## Eukaryotic elongation factor 2 kinase (Eef2k) in Mus musculus

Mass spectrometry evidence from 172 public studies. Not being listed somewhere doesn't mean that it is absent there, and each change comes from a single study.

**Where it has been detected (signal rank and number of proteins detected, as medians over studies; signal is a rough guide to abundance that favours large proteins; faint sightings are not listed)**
• late 2-cell embryo — no. 620 of 5200 (2 studies, 550 to 690)
• MII oocytes — no. 660 of 5200 (3 studies, 610 to 870)
• full-grown oocytes — no. 570 of 3200 (2 studies, 460 to 680)
• late 1-cell embryo — no. 750 of 5200 (2 studies, 660 to 830)
• germinal vesicle oocytes — no. 670 of 3800 (2 studies, 560 to 780)
• Hoxb8-derived macrophages — no. 780 of 4300 (1 study)
• 2-cell embryo — no. 520 of 1800 (2 studies, 440 to 590)
• reticulocytes — no. 620 of 2500 (1 study)
• oocytes — no. 580 of 2000 (8 studies, middle half 470 to 650)
• 4-cell embryo — no. 590 of 1700 (4 studies, 470 to 730)
• 1-cell embryo — no. 660 of 2000 (2 studies, 500 to 830)
• peritoneal mast cells — no. 1100 of 4700 (1 study)
• morula — no. 930 of 3300 (3 studies, 620 to 1200)
• 8-cell embryo — no. 720 of 1900 (4 studies, 560 to 950)
• mast cells — no. 1300 of 6600 (1 study)
• metaphase II oocytes — no. 730 of 1600 (1 study)
• cardiac outflow tract — no. 1500 of 6200 (1 study)
• bone marrow pro/pre-B cells — no. 1200 of 4200 (1 study)
• Hoxb8-FL cells — no. 1000 of 2600 (1 study)
• mini-oocytes — no. 1600 of 6000 (1 study)
• blood myeloid cells — no. 1700 of 6000 (1 study)
• C2C12 myoblasts — no. 900 of 1700 (1 study)
• blood basophils — no. 1300 of 3700 (1 study)
• hematopoietic progenitor cells — no. 1800 of 6600 (1 study)
• oocytes and preimplantation embryos — no. 1200 of 2600 (1 study)
• blood progenitor cells — no. 2200 of 8300 (1 study)
• AML cells — no. 1900 of 5600 (1 study)
• gastrocnemius muscle — no. 1600 of 4100 (3 studies, 410 to 3200)
• preCFU-E bone marrow progenitors — no. 1800 of 4400 (1 study)
• lung adenocarcinoma cells — no. 2000 of 5500 (1 study)
• colon epithelial cells — no. 2400 of 7300 (2 studies, 2100 to 2600)
• spermatogonia — no. 2000 of 4600 (1 study)
• E0771 cells — no. 2300 of 6000 (1 study)
• lineage-negative bone marrow cells — no. 1900 of 4000 (1 study)
• preMegE bone marrow progenitors — no. 2000 of 4200 (1 study)
• paw skin — no. 2600 of 6900 (2 studies)
• NIH-3T3 cells — no. 2400 of 5700 (3 studies, 2400 to 4600)
• submandibular gland — no. 2000 of 3900 (1 study)
• bone marrow — no. 2900 of 7600 (2 studies, 2800 to 3000)
• spermatocytes — no. 2800 of 7000 (1 study)
• testis — no. 3300 of 9600 (2 studies, 1900 to 4700)
• spleen — no. 2900 of 7500 (9 studies, middle half 2800 to 3600)
• bone marrow inflammatory monocytes — no. 2800 of 6700 (1 study)
• fibroblasts — no. 3100 of 7900 (1 study)
• leukemia stem cells — no. 2700 of 6100 (2 studies, 2300 to 3100)
• microglia — no. 2800 of 6700 (6 studies, 1600 to 3000)
• cancer-associated fibroblasts — no. 2600 of 5500 (1 study)
• sublingual gland — no. 2200 of 3900 (1 study)
• ovary — no. 2900 of 6900 (2 studies, 2400 to 3400)
• calvaria — no. 2400 of 4600 (1 study)
• colon — no. 3200 of 8200 (4 studies, 2000 to 6800)
• Hoxb8 progenitor cells — no. 2400 of 4800 (1 study)
• small cell lung cancer cells — no. 2800 of 5700 (1 study)
• C2C12 cells — no. 3100 of 7200 (1 study)
• colon (Mus musculus with Citrobacter rodentium) — no. 2500 of 4700 (1 study)
• B16-F10 cells — no. 3200 of 7400 (1 study)
• bone marrow neutrophils — no. 2400 of 4200 (1 study)
• forepaw — no. 2200 of 3500 (1 study)
• pancreas — no. 3200 of 7400 (2 studies, 2800 to 3700)
• Hoxb8-derived neutrophils — no. 2400 of 3900 (1 study)
• embryonic stem cells — no. 3100 of 6600 (4 studies, 1900 to 4000)
• NCU10K cells — no. 2300 of 3600 (1 study)
• fetal liver HSPCs — no. 2400 of 3800 (1 study)
• forearm bone — no. 3100 of 6400 (1 study)
• BV-2 cells — no. 3100 of 6100 (2 studies, 2400 to 3800)
• thoracic aorta — no. 3500 of 7900 (1 study)
• neuroblastoma tumor — no. 3600 of 8200 (2 studies, 2800 to 4400)
• pelvis — no. 3100 of 6100 (1 study)
• femur — no. 3200 of 6200 (1 study)
• intestinal crypts — no. 2600 of 4100 (1 study)
• thymus — no. 3600 of 8000 (1 study)
• peritoneal macrophages — no. 3400 of 6800 (1 study)
• gastric epithelial cells — no. 2700 of 4400 (1 study)
• spinal cord macrophages — no. 3800 of 8400 (1 study)
• subcutaneous adipose tissue — no. 3300 of 6200 (2 studies, 2200 to 4400)
• skeletal muscle — no. 3000 of 5100 (4 studies, 1500 to 5200)
• Ba/F3 cells — no. 3100 of 5300 (2 studies, 3100 to 3200)
• visceral adipose tissue — no. 3400 of 6300 (2 studies, 2200 to 4600)
• pancreatic cancer cells — no. 3700 of 7100 (1 study)
• stomach — no. 3800 of 7700 (3 studies, 3100 to 4300)
• peritoneal exudate cells — no. 3000 of 4700 (1 study)
• quadriceps muscle — no. 2900 of 4200 (2 studies, 2000 to 3700)
• immortalized bone marrow-derived macrophages — no. 3500 of 6300 (1 study)
• heart left ventricle — no. 3200 of 5000 (1 study)
• large intestine — no. 3900 of 7300 (1 study)
• distal colon — no. 3600 of 6000 (1 study)
• heart — no. 3500 of 5700 (2 studies, 3000 to 4100)
• colon epithelium (Mus musculus with Citrobacter rodentium) — no. 3800 of 6300 (1 study)
• gonadal adipose tissue — no. 3800 of 6400 (1 study)
• preosteoclasts — no. 3600 of 5600 (1 study)
• spinal cord stem cell cultures — no. 3400 of 4900 (1 study)
• tenocytes — no. 3800 of 6200 (1 study)
• pluripotent stem cells — no. 4100 of 7000 (1 study)
• splenic red pulp macrophages — no. 3900 of 6400 (1 study)
• embryonic fibroblasts — no. 4200 of 7300 (8 studies, middle half 2900 to 4500)
• small intestine — no. 3800 of 6000 (2 studies, 3200 to 4400)
• intestine — no. 4400 of 7800 (2 studies, 4300 to 4500)
• ileum — no. 3900 of 6100 (1 study)
• CD8+ T cells — no. 4300 of 7100 (3 studies, 4100 to 4700)
• glomeruli — no. 5000 of 9700 (1 study)
• liver — no. 4400 of 7600 (10 studies, middle half 4000 to 5500)
• Th2 cells — no. 4500 of 7200 (2 studies, 4300 to 4600)
• subcutaneous white adipose tissue — no. 4100 of 6100 (3 studies, 2300 to 5400)
• T cells — no. 4200 of 6100 (1 study)
• podocytes — no. 4700 of 7400 (1 study)
• cerebral cortex — no. 4600 of 6800 (1 study)
• kidney — no. 5100 of 8200 (3 studies, 4600 to 6900)
• lung — no. 5400 of 9100 (3 studies, 4500 to 6000)
• IMG microglial cells — no. 5100 of 8100 (1 study)
• ML-1 cells — no. 4800 of 7000 (1 study)
• brain — no. 5500 of 8900 (2 studies, 4200 to 6900)

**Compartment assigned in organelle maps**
• cytoplasm — liver

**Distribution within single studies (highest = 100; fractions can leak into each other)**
• late 2-cell embryo 100, 4-cell embryo 99, MII oocytes 81, late 1-cell embryo 78, down to blastocyst 17
• microglia 100, cultured microglia 11, BV-2 cells 2
• paw skin 100, sciatic nerve 29, dorsal root ganglion 28

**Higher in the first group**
• splenic CD23+ B cells from mice, purified and stimulated in vitro | TLR9 ligand added vs none, in wild-type B cells stimulated with anti-IgM and anti-CD40 | 1.6x (n=4)
• splenic CD23+ B cells from mice, purified and stimulated in vitro | TLR9 ligand added vs none, in Rock1 knockout B cells stimulated with anti-IgM and anti-CD40 | 1.6x (n=4)
• cytoplasmic fraction of bone marrow cells from INR leukemic mice co-cultured with bone marrow endothelial cells | Compound 27 Elovl1 inhibitor (5 days) vs vehicle | 1.6x (n=3)
• primary CD4+ T cells from mice transduced with a Foxk1 vector vs primary CD4+ T cells from mice transduced with an empty vector | FOXK1 overexpression vs empty vector, both activated with CD3/CD28 for 48 h | 1.6x (n=4)
• mouse embryonic fibroblasts and early iPSC colonies during reprogramming with Yamanaka factors | day 3 vs day 0 of reprogramming, wild-type | 4.6x (n=3)
• mouse embryonic fibroblasts and early iPSC colonies during reprogramming with Yamanaka factors | day 3 vs day 0 of reprogramming, CYLD-deficient | 8.2x (n=3)
• mouse CCE embryonic stem cells | wild-type LSD1 rescue vs Lsd1 knockout | 1.3x (n=4)
• mouse CCE embryonic stem cells | catalytic-mutant LSD1 (A540E/K662A) rescue vs Lsd1 knockout | 1.5x (n=4)
• mouse EPP2 pancreatic cancer cells with doxycycline-induced Cas9 | Ctu1 knockout vs control, both with 50 nM rapamycin | 1.6x (n=5)
• mouse embryonic stem cell-derived gastruloids | 72 h vs 0 h | 2x (n=3)
• mouse embryonic stem cell-derived gastruloids | 96 h vs 0 h | 1.7x (n=3)
• heart tissue of mice | heterozygous Chchd10 mutant knock-in vs wild type | 1.3x (n=4)
• liver of male C57BL/6 mice | NPLC0393 vs no NPLC0393, both with CCl4 | 1.3x (n=3)
• mouse NIH-3T3 fibroblasts | valinomycin with oleic acid vs valinomycin alone | quantified only in Valinomycin + oleic acid (n=3)
• NIH3T3 mouse fibroblast stable clones expressing human Erk1 | day 3 vs day 1 after plating, wild-type Erk1 | 1.6x (n=3)
• oocytes isolated from mouse ovaries | postnatal day 5 vs day 2 | 4.9x (n=6)
• oocytes isolated from mouse ovaries | postnatal day 10 vs day 5 | 1.7x (n=6)
• sorted blood reticulocytes of mice | Ube2h conditional knockout vs wild type | 1.4x (n=3)
• sorted blood reticulocytes of mice | Ube2h conditional knockout (Vav1-Cre) vs wild type | 1.3x (n=3)
• sorted blood reticulocytes of mice | Maea conditional knockout (Vav1-Cre) vs wild type | 1.5x (n=2)
• back skin of adult mice | zileuton vs vehicle gel, both with imiquimod | 1.6x (n=6)

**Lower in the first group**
• splenic follicular B cells from mice, sorted and activated in culture with anti-IgM and IL-4 for 24 h | Myc knockout vs control | 4.7x (n=3)
• whole aorta of Srf-floxed mice treated with tamoxifen | smooth muscle Srf knockout vs Cre-negative control | 1.7x (n=6)
• primary B cells from mouse lymph nodes | activated vs naive | 17x (n=3)
• B cells purified from lymph nodes of adult C57BL/6 mice | anti-CD40 + IL-4 (40 h) vs naive | 3.2x (n=3)
• B cells purified from lymph nodes of adult C57BL/6 mice | anti-IgM (40 h) vs naive | 2.2x (n=3)
• B cells purified from lymph nodes of adult C57BL/6 mice | anti-IgM + anti-CD40 (40 h) vs naive | 1.9x (n=3)
• B cells purified from lymph nodes of adult C57BL/6 mice | anti-IgM + anti-CD40 + IL-4 (40 h) vs naive | 4.9x (n=3)
• B cells purified from lymph nodes of adult C57BL/6 mice | anti-IgM + IL-4 (40 h) vs naive | 3.6x (n=3)
• blastocysts from C57BL/6J female x PWK/PhJ male mice, cultured in vitro from 8-cell embryos vs full-grown oocytes of C57BL/6J female mice | blastocyst vs full-grown oocyte | quantified only in Full-grown oocyte (n=2)
• primary CD4+ T cells from mice transduced with an empty vector | CD3/CD28 activation for 24 h vs non-stimulated, empty vector | 2.9x (n=4)
• primary CD4+ T cells from mice transduced with an empty vector | CD3/CD28 activation for 48 h vs non-stimulated, empty vector | 3x (n=4)
• decellularized extracellular matrix of colon from mice | DSS colitis day 10 vs healthy | 1.7x (n=5)
• decellularized extracellular matrix of colon from mice | DSS colitis day 80 vs healthy | 2.4x (n=5)
• EpCAM+ colonic epithelial cells sorted from distal colon of C57BL/6 mice | wild-type C. rodentium-attached cells (6 dpi) vs uninfected | 2.3x (n=3)
• EpCAM+ colonic epithelial cells sorted from distal colon of C57BL/6 mice | CRM12 C. rodentium-attached cells (6 dpi) vs uninfected | 2.2x (n=3)
• mouse embryonic fibroblasts and early iPSC colonies during reprogramming with Yamanaka factors | CYLD-deficient vs wild-type, day 3 of reprogramming | 1.6x (n=3)
• mouse embryonic fibroblasts and early iPSC colonies during reprogramming with Yamanaka factors | CYLD-deficient vs wild-type, day 4 of reprogramming | 1.7x (n=3)
• mouse embryonic stem cells (E14TG2a) differentiated towards epiblast-like cells | 6 h of epiblast-like cell induction vs untreated | 2.2x (n=4)
• mouse embryonic stem cells (E14TG2a) differentiated towards epiblast-like cells | 24 h of epiblast-like cell induction vs untreated | 4.8x (n=4)
• mouse embryonic stem cells (E14TG2a) differentiated towards epiblast-like cells | 48 h of epiblast-like cell induction vs untreated | 4.1x (n=4)
• mouse embryonic stem cells (E14TG2a) differentiated towards epiblast-like cells | 72 h of epiblast-like cell induction vs untreated | 1.8x (n=4)
• primary hepatocytes isolated from mouse liver, cultured | Lrrc58 siRNA B vs scramble siRNA | 1.3x (n=5)
• immortalized bone-marrow-derived macrophages from mice | Pam3CSK4 priming then transfected Kdo2-lipid A vs untreated | quantified only in Untreated (n=3)
• livers of adult female mice after 24 h fasting | hepatocyte Tsc1 knockout with RagA GTP vs wild type | 1.5x (n=4)
• quiescent primary lung fibroblasts from mice, grown to confluence in culture | 450 mOsm/l medium vs 350 mOsm/l control, both at 37 °C | 1.3x (n=2)
• cultured primary mouse mast cells | IgE, IL-4 and IL-33 vs untreated | 1.7x (n=4)
• CD11b-positive microglia isolated from cerebrum of mice | APP NL-G-F knock-in vs wild type, 12 months old | 2.7x (n=3)
• oocyte-like cells (mini-oocytes) induced in culture from mouse embryonic stem cells vs fully grown oocytes collected from ovaries of mice | 4F mini-oocytes (day 21) vs in vivo fully grown oocytes | 3.7x (n=3)
• oocyte-like cells (mini-oocytes) induced in culture from mouse embryonic stem cells vs fully grown oocytes collected from ovaries of mice | 8F mini-oocytes (day 21) vs in vivo fully grown oocytes | 4.1x (n=3)
• pancreas of mice | cerulein-induced acute pancreatitis vs sham | 1.7x (n=6)
• sorted male germ cells from mouse testis | zygotene vs leptotene spermatocytes | 5x (n=3)
• subcutaneous white adipose tissue of male C57BL/6J mice | cold (5 °C) vs thermoneutral (30 °C), 3 weeks | 1.7x (n=5)
• murine T cells | hypoxia vs normoxia, wild type | 1.9x (n=4)
• murine T cells | IRE1 knockout vs wild type | 3.1x (n=3)
• in vitro-expanded IL-17-producing γδ T cells from mouse lymph nodes | IL-1β and IL-23 (psoriatic) vs IL-7 alone (homeostatic) | 1.7x (n=12)

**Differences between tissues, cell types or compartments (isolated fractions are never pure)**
• Mus musculus nuclear extract | kidney vs liver, ZT4 | 2.1x lower (n=3)
• Mus musculus nuclear extract | kidney vs liver, ZT10 | 2.2x lower (n=3)
• Mus musculus | liver vs brain | 1.4x higher (n=2)
• Mus musculus | sorted mast cells vs total peritoneal exudate cells | 9.8x higher (n=6)

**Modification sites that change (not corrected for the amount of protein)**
• S365 phosphorylation (O08796): 3T3-L1 adipocytes differentiated in culture from fibroblasts | insulin stimulation vs no insulin, both untreated | quantified only in control insulin (n=4)
• S365 phosphorylation (O08796): mouse Ba/F3 pro-B cells expressing JAK2 V617F | Ybx1 shRNA knockdown vs non-targeting shRNA | 1.8x lower (n=4)
• S365 phosphorylation (O08796): ULK1/ULK2 double knockout mouse embryonic fibroblasts | HBSS starvation (1 h) vs fed DMEM, in ULK1-re-expressing cells | 2.6x lower (n=5)
• S391 phosphorylation (O08796): mouse Ba/F3 pro-B cells expressing JAK2 V617F | Ybx1 shRNA knockdown vs non-targeting shRNA | 2.3x higher (n=4)
• S391 phosphorylation (O08796): ULK1/ULK2 double knockout mouse embryonic fibroblasts | HBSS starvation (1 h) vs fed DMEM, in ULK1-re-expressing cells | 1.8x higher (n=5)
• S391 phosphorylation (O08796): mouse NMuMG mammary epithelial cells stably expressing the indicated construct | Fgfr2 lacking exon 18 overexpression vs GFP | quantified only in GFP control (n=4)
• S395 phosphorylation (O08796): mouse Ba/F3 pro-B cells expressing JAK2 V617F | Ybx1 shRNA knockdown vs non-targeting shRNA | 1.8x higher (n=4)
• S395 phosphorylation (O08796): ULK1/ULK2 double knockout mouse embryonic fibroblasts | HBSS starvation (1 h) vs fed DMEM, in ULK1-re-expressing cells | 2x higher (n=5)
• S395 phosphorylation (O08796): mouse NIH3T3 cell clones stably expressing human Erk1 | BVD-523 vs no inhibitor, wild-type Erk1, day 3 | 3x higher (n=3)
• S395 phosphorylation (O08796): mouse NMuMG mammary epithelial cells stably expressing the indicated construct | Fgfr2 lacking exon 18 overexpression vs GFP | quantified only in GFP control (n=4)
• S395 phosphorylation (O08796): mouse NMuMG mammary epithelial cells stably expressing the indicated construct | Fgfr2 lacking exon 18 vs full-length Fgfr2 | quantified only in Fgfr2-FL (n=4)
• S444 phosphorylation (O08796): 3T3-L1 adipocytes differentiated in culture from fibroblasts | insulin stimulation vs no insulin, both untreated | 2.8x lower (n=4)
• S444 phosphorylation (O08796): mouse 3T3-L1 adipocytes differentiated in culture | insulin (100 nM, 10 min) vs no insulin, in dexamethasone-treated cells | 2.5x lower (n=4)
• S444 phosphorylation (O08796): mouse 3T3-L1 adipocytes differentiated in culture | chronic insulin vs untreated, both insulin-stimulated | 2.1x lower (n=4)
• S444 phosphorylation (O08796): mouse 3T3-L1 adipocytes differentiated in culture | dexamethasone vs untreated, both insulin-stimulated | 2.4x lower (n=4)
• S444 phosphorylation (O08796): mouse 3T3-L1 adipocytes differentiated in culture | chronic insulin vs untreated, both unstimulated | 2x lower (n=4)
• S444 phosphorylation (O08796): mouse Ba/F3 pro-B cells expressing JAK2 | JAK2 V617F vs wild-type JAK2, both untreated | 3.6x lower (n=4)
• S444 phosphorylation (O08796): ULK1/ULK2 double knockout mouse embryonic fibroblasts | HBSS starvation (1 h) vs fed DMEM, in ULK1-re-expressing cells | 2.3x higher (n=5)
• S444 phosphorylation (O08796): hippocampus of adult male C57BL/6N mice | pilocarpine-induced status epilepticus vs mock treatment, both 24 h after, diazepam given to both | 2.4x lower (n=4)
• S444 phosphorylation (O08796): mouse NIH3T3 cell clones stably expressing human Erk1 | day 3 vs day 1 after plating, wild-type Erk1 | 3.1x higher (n=3)
• S444 phosphorylation (O08796): mouse NIH3T3 cell clones stably expressing human Erk1 | day 3 vs day 1 after plating, Erk1 R84H | 3x higher (n=3)
• S444 phosphorylation (O08796): mouse NIH3T3 cell clones stably expressing human Erk1 | day 3 vs day 1 after plating, Erk1 R84S | 3.5x higher (n=3)
• S448 phosphorylation (O08796): mouse 3T3-L1 adipocytes differentiated in culture | insulin (100 nM, 10 min) vs no insulin, in dexamethasone-treated cells | 2.3x lower (n=4)
• S448 phosphorylation (O08796): mouse 3T3-L1 adipocytes differentiated in culture | dexamethasone vs untreated, both insulin-stimulated | 6.4x higher (n=4)
• S448 phosphorylation (O08796): mouse 3T3-L1 adipocytes differentiated in culture | antimycin A vs untreated, both insulin-stimulated | 20x higher (n=4)
• S469 phosphorylation (O08796): mouse 3T3-L1 adipocytes differentiated in culture | chronic insulin vs untreated, both insulin-stimulated | 2x lower (n=4)
• S469 phosphorylation (O08796): mouse 3T3-L1 adipocytes differentiated in culture | dexamethasone vs untreated, both insulin-stimulated | 2.2x lower (n=4)
• S469 phosphorylation (O08796): mouse 3T3-L1 adipocytes differentiated in culture | antimycin A vs untreated, both insulin-stimulated | 3.1x lower (n=4)
• S469 phosphorylation (O08796): mouse 3T3-L1 adipocytes differentiated in culture | dexamethasone vs untreated, both unstimulated | 1.7x lower (n=4)
• S469 phosphorylation (O08796): mouse 3T3-L1 adipocytes differentiated in culture | antimycin A vs untreated, both unstimulated | 2.6x lower (n=4)
• S469 phosphorylation (O08796): mouse Ba/F3 pro-B cells expressing JAK2 | JAK2 V617F vs wild-type JAK2, both untreated | 3.3x lower (n=4)
• S469 phosphorylation (O08796): ULK1/ULK2 double knockout mouse embryonic fibroblasts | HBSS starvation (1 h) vs fed DMEM, in ULK1-re-expressing cells | 2.5x higher (n=5)
• S469 phosphorylation (O08796): hippocampus of adult male C57BL/6N mice | pilocarpine-induced status epilepticus vs mock treatment, both 4 h after, diazepam given to both | 1.4x lower (n=4)
• S473 phosphorylation (O08796): mouse 3T3-L1 adipocytes differentiated in culture | chronic insulin vs untreated, both insulin-stimulated | 1.9x lower (n=4)
• S473 phosphorylation (O08796): mouse 3T3-L1 adipocytes differentiated in culture | dexamethasone vs untreated, both insulin-stimulated | 2.1x higher (n=4)
• S473 phosphorylation (O08796): mouse 3T3-L1 adipocytes differentiated in culture | antimycin A vs untreated, both insulin-stimulated | 2.6x higher (n=4)
• S473 phosphorylation (O08796): mouse 3T3-L1 adipocytes differentiated in culture | dexamethasone vs untreated, both unstimulated | 2.9x higher (n=4)
• S473 phosphorylation (O08796): mouse 3T3-L1 adipocytes differentiated in culture | antimycin A vs untreated, both unstimulated | 3.6x higher (n=4)
• S473 phosphorylation (O08796): mouse embryonic stem cells (E14TG2a) differentiated towards epiblast-like cells | 6 h of epiblast-like cell induction vs untreated | 3.1x lower (n=4)
• S473 phosphorylation (O08796): mouse embryonic stem cells (E14TG2a) differentiated towards epiblast-like cells | 24 h of epiblast-like cell induction vs untreated | 5.9x lower (n=4)
• S473 phosphorylation (O08796): left ventricle tissue of adult mice | enalapril and metoprolol vs saline, in sham-operated mice | 2.7x higher (n=6)
• S473 phosphorylation (O08796): hippocampus of adult male C57BL/6N mice | pilocarpine-induced status epilepticus vs mock treatment, both 4 h after, diazepam given to both | 1.9x lower (n=4)
• S476 phosphorylation (O08796): mouse 3T3-L1 adipocytes differentiated in culture | dexamethasone vs untreated, both insulin-stimulated | 3x higher (n=4)
• S476 phosphorylation (O08796): mouse 3T3-L1 adipocytes differentiated in culture | antimycin A vs untreated, both insulin-stimulated | 2.8x higher (n=4)
• S476 phosphorylation (O08796): mouse 3T3-L1 adipocytes differentiated in culture | chronic insulin vs untreated, both unstimulated | 4.9x lower (n=4)
• S476 phosphorylation (O08796): mouse 3T3-L1 adipocytes differentiated in culture | dexamethasone vs untreated, both unstimulated | 3.5x higher (n=4)
• S476 phosphorylation (O08796): mouse 3T3-L1 adipocytes differentiated in culture | antimycin A vs untreated, both unstimulated | 3.9x higher (n=4)
• S476 phosphorylation (O08796): mouse Ba/F3 pro-B cells expressing JAK2 | JAK2 V617F vs wild-type JAK2, both untreated | quantified only in WT untreated (n=4)
• S476 phosphorylation (O08796): mouse Ba/F3 pro-B cells expressing JAK2 V617F | Ybx1 shRNA knockdown vs non-targeting shRNA | 2x higher (n=4)
• S70 phosphorylation (O08796): 3T3-L1 adipocytes differentiated in culture from fibroblasts | BCNU and auranofin (2 h) vs untreated, both stimulated with insulin | 1.9x lower (n=4)
• S70 phosphorylation (O08796): mouse 3T3-L1 adipocytes differentiated in culture | insulin (100 nM, 10 min) vs no insulin, in chronic insulin-treated cells | 4.7x higher (n=4)
• S70 phosphorylation (O08796): mouse 3T3-L1 adipocytes differentiated in culture | insulin (100 nM, 10 min) vs no insulin, in dexamethasone-treated cells | 6.3x higher (n=4)
• S70 phosphorylation (O08796): mouse 3T3-L1 adipocytes differentiated in culture | insulin (100 nM, 10 min) vs no insulin, in TNF-treated cells | 8.8x higher (n=4)
• S70 phosphorylation (O08796): mouse 3T3-L1 adipocytes differentiated in culture | antimycin A vs untreated, both insulin-stimulated | 3x lower (n=4)
• S70 phosphorylation (O08796): mouse Ba/F3 pro-B cells expressing JAK2 V617F | Ybx1 shRNA knockdown vs non-targeting shRNA | 2.3x higher (n=4)
• S70 phosphorylation (UID97640): mouse IB10 embryonic stem cells | 0.1 Gy X-rays vs unirradiated, 24 h after irradiation | 1.6x higher (n=6)
• S73 phosphorylation (O08796): 3T3-L1 adipocytes differentiated in culture from fibroblasts | insulin stimulation vs no insulin, both untreated | 6.7x higher (n=4)
• S73 phosphorylation (O08796): mouse Ba/F3 pro-B cells expressing JAK2 | JAK2 V617F vs wild-type JAK2, both untreated | 2x lower (n=4)
• S73 phosphorylation (O08796): Erk1-knockout, Erk2-null mouse embryonic stem cells expressing analogue-sensitive Erk2 Q103A and inducible cRAF-ErT2 | 1-NM-PP1 vs DMSO pretreatment, both with 4OHT induction | 1.4x higher (n=3)
• S76 phosphorylation (O08796): Erk1-knockout, Erk2-null mouse embryonic stem cells expressing analogue-sensitive Erk2 Q103A and inducible cRAF-ErT2 | 1-NM-PP1 vs DMSO pretreatment, both with 4OHT induction | 1.7x higher (n=3)
• S77 phosphorylation (O08796): Erk1-knockout, Erk2-null mouse embryonic stem cells expressing analogue-sensitive Erk2 Q103A and inducible cRAF-ErT2 | 4OHT induction of cRAF-ErT2 (2 h) vs non-induced, both with DMSO | 1.3x lower (n=3)
• S77 phosphorylation (O08796): Erk1-knockout, Erk2-null mouse embryonic stem cells expressing analogue-sensitive Erk2 Q103A and inducible cRAF-ErT2 | 1-NM-PP1 vs DMSO pretreatment, both with 4OHT induction | 1.7x higher (n=3)
• T347 phosphorylation (O08796): mouse NIH3T3 cell clones stably expressing human Erk1 | day 3 vs day 1 after plating, Erk1 R84H | 3.5x higher (n=3)
• T71 phosphorylation (O08796): mouse 3T3-L1 adipocytes differentiated in culture | insulin (100 nM, 10 min) vs no insulin, in control cells | 11x higher (n=6)
• T71 phosphorylation (O08796): mouse 3T3-L1 adipocytes differentiated in culture | insulin (100 nM, 10 min) vs no insulin, in dexamethasone-treated cells | 12x higher (n=4)
• T71 phosphorylation (O08796): mouse 3T3-L1 adipocytes differentiated in culture | insulin (100 nM, 10 min) vs no insulin, in TNF-treated cells | 8.3x higher (n=4)
• T71 phosphorylation (O08796): mouse 3T3-L1 adipocytes differentiated in culture | insulin (100 nM, 10 min) vs no insulin, in MPQ-treated cells | 12x higher (n=4)
• T71 phosphorylation (O08796): mouse 3T3-L1 adipocytes differentiated in culture | antimycin A vs untreated, both insulin-stimulated | 3.6x lower (n=4)